## Proteome of primary human acute myeloid leukemia blasts (rows 1–341 of 6494)

Leukemic blasts were taken from cryopreserved blood or bone marrow of newly diagnosed acute myeloid leukemia patients. Before label-free data-independent mass spectrometry, human CD45+ CD33+ cells were purified by flow cytometry. These are the untransplanted starting material for a serial xenotransplantation study in immunodeficient NSG mice.

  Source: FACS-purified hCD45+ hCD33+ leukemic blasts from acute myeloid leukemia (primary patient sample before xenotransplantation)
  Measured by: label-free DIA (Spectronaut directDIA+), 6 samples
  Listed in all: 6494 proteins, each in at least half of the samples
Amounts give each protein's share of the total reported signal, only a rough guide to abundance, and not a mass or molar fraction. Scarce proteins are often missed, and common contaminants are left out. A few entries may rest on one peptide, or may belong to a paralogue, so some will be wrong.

rank,symbol,name,abundance (%)
1,H4C1,Histone H4,7.7
2,PFN1,Profilin-1,1.4
3,ENO1,Alpha-enolase,1.1
4,GAPDH,Glyceraldehyde-3-phosphate dehydrogenase,1.1
5,H1-1,Histone H1.1,1
6,HNRNPK,Heterogeneous nuclear ribonucleoprotein K,1
7,VIM,Vimentin,0.78
8,SERPINB1,Leukocyte elastase inhibitor,0.72
9,CAT,Catalase,0.71
10,ANXA1,Annexin A1,0.63
11,TALDO1,Transaldolase,0.6
12,H2BC20P/H2BC19P,Putative histone H2B type 2-C,0.58
13,LCP1,Plastin-2,0.56
14,PRDX3,"Thioredoxin-dependent peroxide reductase, mitochondrial",0.56
15,LDHA,L-lactate dehydrogenase A chain,0.51
16,NCL,Nucleolin,0.5
17,RPS6,Small ribosomal subunit protein eS6,0.45
18,Hnrnpa2b1,Heterogeneous nuclear ribonucleoproteins A2/B1,0.4
19,TPI1,Triosephosphate isomerase,0.39
20,CFL1,Cofilin-1,0.38
21,GSTP1,Glutathione S-transferase P,0.38
22,XRCC5,X-ray repair cross-complementing protein 5,0.35
23,Pcbp1,Poly(rC)-binding protein 1,0.34
24,HMGB2,High mobility group protein B2,0.33
25,MACROH2A1,Core histone macro-H2A.1,0.32
26,C1QBP,"Complement component 1 Q subcomponent-binding protein, mitochondrial",0.31
27,RACK1,Small ribosomal subunit protein RACK1,0.3
28,RPS8,Small ribosomal subunit protein eS8,0.3
29,RPN1,Dolichyl-diphosphooligosaccharide--protein glycosyltransferase subunit 1,0.29
30,MT-CO2,Cytochrome c oxidase subunit 2,0.28
31,H1-5,Histone H1.5,0.28
32,PDIA3,Protein disulfide-isomerase A3,0.28
33,FLNA,Filamin-A,0.28
34,RPL22,Large ribosomal subunit protein eL22,0.28
35,PGK1,Phosphoglycerate kinase 1,0.27
36,RPS9,Small ribosomal subunit protein uS4,0.27
37,Rpl7a,Large ribosomal subunit protein eL8,0.26
38,RPL27A,Large ribosomal subunit protein uL15,0.25
39,CAP1,Adenylyl cyclase-associated protein 1,0.24
40,PGAM1,Phosphoglycerate mutase 1,0.24
41,S100A8,Protein S100-A8,0.24
42,MPO,Myeloperoxidase,0.23
43,PKM,Pyruvate kinase PKM,0.23
44,LYZ,Lysozyme C,0.23
45,RPS13,Small ribosomal subunit protein uS15,0.23
46,TUBB,Tubulin beta chain,0.22
47,XRCC6,X-ray repair cross-complementing protein 6,0.22
48,RPS25,Small ribosomal subunit protein eS25,0.22
49,TUFM,"Elongation factor Tu, mitochondrial",0.22
50,RAN,GTP-binding nuclear protein Ran,0.22
51,HSPA8,Heat shock cognate 71 kDa protein,0.22
52,ARPC4,Actin-related protein 2/3 complex subunit 4,0.22
53,LMNB1,Lamin-B1,0.22
54,H1-10,Histone H1.10,0.22
55,TUBB4B,Tubulin beta-4B chain,0.21
56,RPS20,Small ribosomal subunit protein uS10,0.21
57,YWHAZ,14-3-3 protein zeta/delta,0.21
58,PPIB,Peptidyl-prolyl cis-trans isomerase B,0.21
59,Phb2,Prohibitin-2,0.21
60,HNRNPA3,Heterogeneous nuclear ribonucleoprotein A3,0.21
61,HADHB,"Trifunctional enzyme subunit beta, mitochondrial",0.21
62,SRSF3,Serine/arginine-rich splicing factor 3,0.2
63,ACTR2,Actin-related protein 2,0.2
64,CORO1A,Coronin-1A,0.2
65,RPL15,Large ribosomal subunit protein eL15,0.19
66,GDI2,Rab GDP dissociation inhibitor beta,0.19
67,CALR,Calreticulin,0.19
68,FBL,rRNA 2'-O-methyltransferase fibrillarin,0.19
69,HSPD1,"60 kDa heat shock protein, mitochondrial",0.19
70,RUVBL2,RuvB-like 2,0.19
71,STING1,Stimulator of interferon genes protein,0.19
72,UBA1,Ubiquitin-like modifier-activating enzyme 1,0.19
73,CTSB,Cathepsin B,0.19
74,ATP5F1C,"ATP synthase F(1) complex subunit gamma, mitochondrial",0.19
75,Rps16,Small ribosomal subunit protein uS9,0.18
76,MDH2,"Malate dehydrogenase, mitochondrial",0.18
77,MYH9,Myosin-9,0.18
78,H2AZ1/H2AZ2,Histone H2A.Z,0.18
79,RPL7,Large ribosomal subunit protein uL30,0.18
80,LDHB,L-lactate dehydrogenase B chain,0.18
81,HSPA6,Heat shock 70 kDa protein 6,0.18
82,RAB7A,Ras-related protein Rab-7a,0.18
83,HADHA,"Trifunctional enzyme subunit alpha, mitochondrial",0.18
84,STMN1,Stathmin,0.18
85,GSN,Gelsolin,0.18
86,PDIA6,Protein disulfide-isomerase A6,0.18
87,RPL9,Large ribosomal subunit protein uL6,0.17
88,FEN1,Flap endonuclease 1,0.17
89,TKT,Transketolase,0.17
90,RPS18,Small ribosomal subunit protein uS13,0.17
91,RPL12,Large ribosomal subunit protein uL11,0.17
92,ETFA,"Electron transfer flavoprotein subunit alpha, mitochondrial",0.17
93,GPI,Glucose-6-phosphate isomerase,0.17
94,RPS7,Small ribosomal subunit protein eS7,0.17
95,CTSD,Cathepsin D,0.16
96,P4HB,Protein disulfide-isomerase,0.16
97,RPL31,Large ribosomal subunit protein eL31,0.16
98,PPIA,Peptidyl-prolyl cis-trans isomerase A,0.16
99,RPL11,Large ribosomal subunit protein uL5,0.16
100,AHNAK,Neuroblast differentiation-associated protein AHNAK,0.16
101,RPL35,Large ribosomal subunit protein uL29,0.16
102,EEF2,Elongation factor 2,0.15
103,FABP5,Fatty acid-binding protein 5,0.15
104,ECH1,"Delta(3,5)-Delta(2,4)-dienoyl-CoA isomerase, mitochondrial",0.15
105,PHB1,Prohibitin 1,0.15
106,COX4I1,"Cytochrome c oxidase subunit 4 isoform 1, mitochondrial",0.15
107,RPL23,Large ribosomal subunit protein uL14,0.15
108,PTPN6,Tyrosine-protein phosphatase non-receptor type 6,0.15
109,PRDX6,Peroxiredoxin-6,0.14
110,NPM1,Nucleophosmin,0.14
111,RPL18,Large ribosomal subunit protein eL18,0.14
112,RPL14,Large ribosomal subunit protein eL14,0.14
113,SRSF1,Serine/arginine-rich splicing factor 1,0.14
114,MGST2,Microsomal glutathione S-transferase 2,0.14
115,SNRPD3,Small nuclear ribonucleoprotein Sm D3,0.14
116,VCP,Transitional endoplasmic reticulum ATPase,0.13
117,RPL27,Large ribosomal subunit protein eL27,0.13
118,IDH2,"Isocitrate dehydrogenase [NADP], mitochondrial",0.13
119,PTBP1,Polypyrimidine tract-binding protein 1,0.13
120,TMX1,Thioredoxin-related transmembrane protein 1,0.13
121,SQOR,"Sulfide:quinone oxidoreductase, mitochondrial",0.13
122,CAPZA1,F-actin-capping protein subunit alpha-1,0.13
123,HMGB1,High mobility group protein B1,0.13
124,GSDMD,Gasdermin-D,0.13
125,PRKDC,DNA-dependent protein kinase catalytic subunit,0.13
126,GANAB,Neutral alpha-glucosidase AB,0.13
127,DHX9,ATP-dependent RNA helicase A,0.13
128,NARS2,Asparaginyl-tRNA synthetase,0.13
129,HNRNPU,Heterogeneous nuclear ribonucleoprotein U,0.13
130,RPL19,Large ribosomal subunit protein eL19,0.13
131,ABCF2,ATP-binding cassette sub-family F member 2,0.12
132,CLIC1,Chloride intracellular channel protein 1,0.12
133,SOD1,Superoxide dismutase [Cu-Zn],0.12
134,MGST1,Microsomal glutathione S-transferase 1,0.12
135,HNRNPR,Heterogeneous nuclear ribonucleoprotein R,0.12
136,CANX,Calnexin,0.12
137,U2AF2,Splicing factor U2AF 65 kDa subunit,0.12
138,AK2,"Adenylate kinase 2, mitochondrial",0.12
139,RPL6,Large ribosomal subunit protein eL6,0.12
140,RPN2,Dolichyl-diphosphooligosaccharide--protein glycosyltransferase subunit 2,0.12
141,RPS14,Small ribosomal subunit protein uS11,0.12
142,SF3B1,Splicing factor 3B subunit 1,0.12
143,GSTO1,Glutathione S-transferase omega-1,0.12
144,ALDOA,Fructose-bisphosphate aldolase A,0.12
145,HSPA1A/HSPA1B,Heat shock 70 kDa protein 1A,0.12
146,EIF4A1,Eukaryotic initiation factor 4A-I,0.11
147,RPL23A,Large ribosomal subunit protein uL23,0.11
148,SNRK,SNF-related serine/threonine-protein kinase,0.11
149,ACADVL,"Very long-chain specific acyl-CoA dehydrogenase, mitochondrial",0.11
150,RPS4X,"Small ribosomal subunit protein eS4, X isoform",0.11
151,MDH1,"Malate dehydrogenase, cytoplasmic",0.11
152,PTGES3,Prostaglandin E synthase 3,0.11
153,ILF2,Interleukin enhancer-binding factor 2,0.11
154,LAMP1,Lysosome-associated membrane glycoprotein 1,0.11
155,RPS11,Small ribosomal subunit protein uS17,0.11
156,PARP1,Poly [ADP-ribose] polymerase 1,0.1
157,YWHAE,14-3-3 protein epsilon,0.1
158,HNRNPH3,Heterogeneous nuclear ribonucleoprotein H3,0.1
159,CS,"Citrate synthase, mitochondrial",0.1
160,H3-7,Histone H3-7,0.1
161,HSPA9,"Stress-70 protein, mitochondrial",0.1
162,RNH1,Ribonuclease inhibitor,0.1
163,HSP90AB3P,Putative heat shock protein HSP 90-beta-3,0.1
164,UQCRC1,"Cytochrome b-c1 complex subunit 1, mitochondrial",0.1
165,MSN,Moesin,0.1
166,PRDX5,"Peroxiredoxin-5, mitochondrial",0.099
167,LAMP2,Lysosome-associated membrane glycoprotein 2,0.099
168,CYB5R3,NADH-cytochrome b5 reductase 3,0.099
169,MLEC,Malectin,0.098
170,SSBP1,"Single-stranded DNA-binding protein, mitochondrial",0.098
171,TSPO,Translocator protein,0.098
172,LGALS1,Galectin-1,0.098
173,TXNDC5,Thioredoxin domain-containing protein 5,0.097
174,HSD17B10,3-hydroxyacyl-CoA dehydrogenase type-2,0.096
175,CAPG,Macrophage-capping protein,0.096
176,EIF5A,Eukaryotic translation initiation factor 5A-1,0.096
177,ERAP1,Endoplasmic reticulum aminopeptidase 1,0.096
178,ATP5F1B,"ATP synthase F(1) complex subunit beta, mitochondrial",0.096
179,RPL8,Large ribosomal subunit protein uL2,0.096
180,RBBP4,Histone-binding protein RBBP4,0.095
181,Ruvbl1,RuvB-like 1,0.094
182,APEX1,DNA repair nuclease/redox regulator APEX1,0.094
183,PNP,Purine nucleoside phosphorylase,0.093
184,Cdc42,Cell division control protein 42 homolog,0.092
185,PDIA4,Protein disulfide-isomerase A4,0.091
186,SUB1,Activated RNA polymerase II transcriptional coactivator p15,0.091
187,PRDX2,Peroxiredoxin-2,0.089
188,DEK,Protein DEK,0.089
189,RPS3,Small ribosomal subunit protein uS3,0.089
190,HSD17B4,Peroxisomal multifunctional enzyme type 2,0.089
191,RPLP0,Large ribosomal subunit protein uL10,0.088
192,RALY,RNA-binding protein Raly,0.088
193,RTN4,Reticulon-4,0.088
194,GOT2,"Aspartate aminotransferase, mitochondrial",0.087
195,RPS26,Small ribosomal subunit protein eS26,0.087
196,ICAM2,Intercellular adhesion molecule 2,0.087
197,ATIC,Bifunctional purine biosynthesis protein ATIC,0.086
198,ARHGAP1,Rho GTPase-activating protein 1,0.086
199,SAMHD1,Deoxynucleoside triphosphate triphosphohydrolase SAMHD1,0.084
200,MT-ATP6,ATP synthase F(0) complex subunit a,0.083
201,MNDA,Myeloid cell nuclear differentiation antigen,0.083
202,MOGS,Mannosyl-oligosaccharide glucosidase,0.083
203,PGD,"6-phosphogluconate dehydrogenase, decarboxylating",0.082
204,HP1BP3,Heterochromatin protein 1-binding protein 3,0.082
205,UQCRC2,"Cytochrome b-c1 complex subunit 2, mitochondrial",0.082
206,CCT6A,T-complex protein 1 subunit zeta,0.081
207,IQGAP2,Ras GTPase-activating-like protein IQGAP2,0.081
208,DECR1,"2,4-dienoyl-CoA reductase [(3E)-enoyl-CoA-producing], mitochondrial",0.08
209,ANXA6,Annexin A6,0.08
210,ARHGDIA,Rho GDP-dissociation inhibitor 1,0.08
211,TMPO,"Lamina-associated polypeptide 2, isoforms beta/gamma",0.08
212,Rbm8a,RNA-binding protein 8A,0.079
213,APMAP,Adipocyte plasma membrane-associated protein,0.079
214,MIF,Macrophage migration inhibitory factor,0.079
215,CNDP2,Cytosolic non-specific dipeptidase,0.079
216,ACTR3,Actin-related protein 3,0.078
217,RAB28,Ras-related protein Rab-28,0.078
218,TBXAS1,Thromboxane-A synthase,0.076
219,GSTK1,Glutathione S-transferase kappa 1,0.076
220,SSB,Lupus La protein,0.075
221,IDH1,Isocitrate dehydrogenase [NADP] cytoplasmic,0.075
222,DDT,D-dopachrome decarboxylase,0.075
223,ECHS1,"Enoyl-CoA hydratase, mitochondrial",0.075
224,WDR1,WD repeat-containing protein 1,0.075
225,ITGB2,Integrin beta-2,0.075
226,COMT,Catechol O-methyltransferase,0.074
227,PEBP1,Phosphatidylethanolamine-binding protein 1,0.074
228,SF3B3,Splicing factor 3B subunit 3,0.074
229,TMEM43,Transmembrane protein 43,0.074
230,VRK1,Serine/threonine-protein kinase VRK1,0.074
231,MVP,Major vault protein,0.074
232,NNT,"NAD(P) transhydrogenase, mitochondrial",0.074
233,SNRPD2,Small nuclear ribonucleoprotein Sm D2,0.074
234,PARK7,Parkinson disease protein 7,0.073
235,RPS17,Small ribosomal subunit protein eS17,0.073
236,LMAN2,Vesicular integral-membrane protein VIP36,0.073
237,Eftud2,116 kDa U5 small nuclear ribonucleoprotein component,0.072
238,ACADM,"Medium-chain specific acyl-CoA dehydrogenase, mitochondrial",0.072
239,EPRS1,Bifunctional glutamate/proline--tRNA ligase,0.072
240,HNRNPL,Heterogeneous nuclear ribonucleoprotein L,0.072
241,RPL10A,Large ribosomal subunit protein uL1,0.072
242,RRBP1,Ribosome-binding protein 1,0.072
243,EEF1G,Elongation factor 1-gamma,0.071
244,RPL10,Large ribosomal subunit protein uL16,0.071
245,LMNA,Prelamin-A/C,0.071
246,PDHA1,"Pyruvate dehydrogenase E1 component subunit alpha, somatic form, mitochondrial",0.071
247,IQGAP1,Ras GTPase-activating-like protein IQGAP1,0.071
248,HNRNPM,Heterogeneous nuclear ribonucleoprotein M,0.071
249,FAH,Fumarylacetoacetase,0.071
250,TPP1,Tripeptidyl-peptidase 1,0.07
251,AIFM1,"Apoptosis-inducing factor 1, mitochondrial",0.07
252,HSP90B1,Endoplasmin,0.069
253,MCM3,DNA replication licensing factor MCM3,0.069
254,Cyrib,CYFIP-related Rac1 interactor B,0.069
255,FERMT3,Fermitin family homolog 3,0.069
256,ATP6V1B2,"V-type proton ATPase subunit B, brain isoform",0.069
257,S100A9,Protein S100-A9,0.068
258,ATP5MF,"ATP synthase F(0) complex subunit f, mitochondrial",0.068
259,PRKCSH,Glucosidase 2 subunit beta,0.068
260,SFXN1,Sideroflexin-1,0.067
261,SCCPDH,Saccharopine dehydrogenase-like oxidoreductase,0.067
262,PLIN3,Perilipin-3,0.067
263,RPLP2,Large ribosomal subunit protein P2,0.067
264,CAPZB,F-actin-capping protein subunit beta,0.067
265,BUB3,Mitotic checkpoint protein BUB3,0.066
266,CPT1A,"Carnitine O-palmitoyltransferase 1, liver isoform",0.066
267,THRAP3,Thyroid hormone receptor-associated protein 3,0.066
268,FKBP2,Peptidyl-prolyl cis-trans isomerase FKBP2,0.066
269,RBM39,RNA-binding protein 39,0.066
270,NDUFA9,"NADH dehydrogenase [ubiquinone] 1 alpha subcomplex subunit 9, mitochondrial",0.066
271,ARHGEF11,Rho guanine nucleotide exchange factor 11,0.065
272,RPL13,Large ribosomal subunit protein eL13,0.064
273,ALOX5AP,Arachidonate 5-lipoxygenase-activating protein,0.064
274,Rpl35a,Large ribosomal subunit protein eL33,0.064
275,PALB2,Partner and localizer of BRCA2,0.064
276,HADH,"Hydroxyacyl-coenzyme A dehydrogenase, mitochondrial",0.064
277,RPS28,Small ribosomal subunit protein eS28,0.063
278,DLST,"Dihydrolipoyllysine-residue succinyltransferase component of 2-oxoglutarate dehydrogenase complex, mitochondrial",0.063
279,MRE11,Double-strand break repair protein MRE11,0.063
280,TOR1AIP1,Torsin-1A-interacting protein 1,0.062
281,HK1,Hexokinase-1,0.062
282,PDHB,"Pyruvate dehydrogenase E1 component subunit beta, mitochondrial",0.061
283,GGH,Gamma-glutamyl hydrolase,0.061
284,NIPSNAP3A,Protein NipSnap homolog 3A,0.061
285,Hmga1,High mobility group protein HMG-I/HMG-Y,0.061
286,CLTC,Clathrin heavy chain 1,0.061
287,HSD17B11,Estradiol 17-beta-dehydrogenase 11,0.06
288,RPS15A,Small ribosomal subunit protein uS8,0.06
289,LBR,Delta(14)-sterol reductase LBR,0.06
290,SYPL1,Synaptophysin-like protein 1,0.06
291,TMT1A,Thiol S-methyltransferase TMT1A,0.06
292,RPL4,Large ribosomal subunit protein uL4,0.059
293,LTA4H,Leukotriene A-4 hydrolase,0.059
294,CAPN1,Calpain-1 catalytic subunit,0.059
295,CTSZ,Cathepsin Z,0.059
296,NUP210,Nuclear pore membrane glycoprotein 210,0.059
297,LRRC40,Leucine-rich repeat-containing protein 40,0.058
298,HEXB,Beta-hexosaminidase subunit beta,0.058
299,FH,"Fumarate hydratase, mitochondrial",0.058
300,ACTN4,Alpha-actinin-4,0.058
301,GLOD4,Glyoxalase domain-containing protein 4,0.058
302,RPS5,Small ribosomal subunit protein uS7,0.058
303,HYOU1,Hypoxia up-regulated protein 1,0.057
304,ACLY,ATP-citrate synthase,0.057
305,CCT8,T-complex protein 1 subunit theta,0.057
306,PBXIP1,Pre-B-cell leukemia transcription factor-interacting protein 1,0.057
307,PRPF19,Pre-mRNA-processing factor 19,0.057
308,SMCHD1,Structural maintenance of chromosomes flexible hinge domain-containing protein 1,0.057
309,MAGOH/MAGOHB,Protein mago nashi homolog,0.057
310,SLC25A24,Mitochondrial adenyl nucleotide antiporter SLC25A24,0.056
311,MGST3,"Glutathione S-transferase 3, mitochondrial",0.056
312,RCC2,Protein RCC2,0.056
313,GLUD1,"Glutamate dehydrogenase 1, mitochondrial",0.056
314,MAN2B1,Lysosomal alpha-mannosidase,0.056
315,SSR1,Translocon-associated protein subunit alpha,0.056
316,BLMH,Bleomycin hydrolase,0.056
317,Rpl36,Large ribosomal subunit protein eL36,0.056
318,TXN,Thioredoxin,0.056
319,EIF6,Eukaryotic translation initiation factor 6,0.056
320,PAICS,Bifunctional phosphoribosylaminoimidazole carboxylase/phosphoribosylaminoimidazole succinocarboxamide synthetase,0.056
321,CPVL,Probable serine carboxypeptidase CPVL,0.055
322,BANF1,Barrier-to-autointegration factor,0.055
323,PGM2,Phosphopentomutase,0.055
324,ABHD14B,Putative protein-lysine deacylase ABHD14B,0.055
325,HSPE1,"10 kDa heat shock protein, mitochondrial",0.054
326,PPA2,"Inorganic pyrophosphatase 2, mitochondrial",0.054
327,PPA1,Inorganic pyrophosphatase,0.054
328,Arl8b,ADP-ribosylation factor-like protein 8B,0.054
329,TMEM109,Voltage-gated monoatomic cation channel TMEM109,0.054
330,ANP32A,Acidic leucine-rich nuclear phosphoprotein 32 family member A,0.054
331,STIP1,Stress-induced-phosphoprotein 1,0.054
332,NDUFS3,"NADH dehydrogenase [ubiquinone] iron-sulfur protein 3, mitochondrial",0.054
333,TNFAIP8L2,Tumor necrosis factor alpha-induced protein 8-like protein 2,0.054
334,SND1,Staphylococcal nuclease domain-containing protein 1,0.053
335,PLEC,Plectin,0.053
336,ERP29,Endoplasmic reticulum resident protein 29,0.053
337,STT3B,Dolichyl-diphosphooligosaccharide--protein glycosyltransferase subunit STT3B,0.053
338,DDX39B,Spliceosome RNA helicase DDX39B,0.053
339,CA2,Carbonic anhydrase 2,0.053
340,TRIM28,Transcription intermediary factor 1-beta,0.052
341,SFXN3,Sideroflexin-3,0.052

The most abundant proteins include histones, glycolytic enzymes such as enolase, GAPDH and LDHA, and cytoskeletal proteins like profilin, vimentin and plastin-2, which is typical of proliferating hematopoietic cells. Myeloid granule and defence proteins also rank high, among them myeloperoxidase, lysozyme, S100-A8 and leukocyte elastase inhibitor, which fits the myeloid identity of the blasts. Some entries are reported under mouse-style gene names because the search also included the mouse proteome, but these samples contain no mouse cells.